**Adk2 (Adenosine kinase), Drosophila melanogaster [Q9VU38]**

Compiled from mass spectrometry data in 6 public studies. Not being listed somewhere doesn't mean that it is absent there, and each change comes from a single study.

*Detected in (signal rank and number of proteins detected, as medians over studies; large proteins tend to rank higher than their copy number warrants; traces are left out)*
* larva [rank 1000 of 5100 (2 studies, 830 to 1200)]
* flight muscle [rank 1000 of 2200 (1 study)]
* S2 cells (Drosophila melanogaster with Cricket paralysis virus) [rank 850 of 1400 (1 study)]
* S2 cells [rank 880 of 1400 (1 study)]
* prepupa [rank 2100 of 6900 (1 study)]
* testis [rank 3000 of 5700 (1 study)]

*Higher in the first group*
* dissected guts of adult male Drosophila melanogaster | P. entomophila infection (6 h) vs uninfected | 1.7× (n=5)
* dissected guts of adult male Drosophila melanogaster | P. entomophila infection (16 h) vs uninfected | 2.6× (n=5)
* dissected guts of adult female Drosophila melanogaster | P. entomophila infection (16 h) vs uninfected | 2.9× (n=5)